## Metabolic enzyme changes on hTERT/SV40 T antigen immortalization of human TIG-3 fibroblasts

Normal human TIG-3 diploid fibroblasts were immortalized by expressing telomerase (hTERT) together with the SV40 large and small T antigens. These inactivate the p53 and RB tumour suppressor pathways and the phosphatase PP2A. Immortalized and parental cells were compared using targeted MRM quantification of metabolic enzymes against heavy recombinant protein standards.

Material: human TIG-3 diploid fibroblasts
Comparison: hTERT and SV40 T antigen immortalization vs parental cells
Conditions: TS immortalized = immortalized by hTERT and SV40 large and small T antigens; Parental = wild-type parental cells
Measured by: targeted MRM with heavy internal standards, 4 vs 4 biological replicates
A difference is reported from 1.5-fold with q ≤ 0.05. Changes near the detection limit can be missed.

Of 24 proteins compared, 3 were higher and 1 lower in “TS immortalized” than in “Parental”.

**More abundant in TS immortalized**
PDSS1 (All trans-polyprenyl-diphosphate synthase PDSS1): 6.5x, 4/4 agree; RPIA (Ribose-5-phosphate isomerase): 3.9x, 4/4 agree; GPI (Glucose-6-phosphate isomerase): 1.6x, 4/4 agree.

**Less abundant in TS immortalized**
FECH (Ferrochelatase, mitochondrial): 1.6x, 4/4 agree.

PDSS1 and the pentose phosphate enzyme RPIA show the largest increases. PDSS1 makes the polyprenyl side chain of coenzyme Q. The changes persist in the Myc- and RAS-transformed lines derived from these immortalized cells.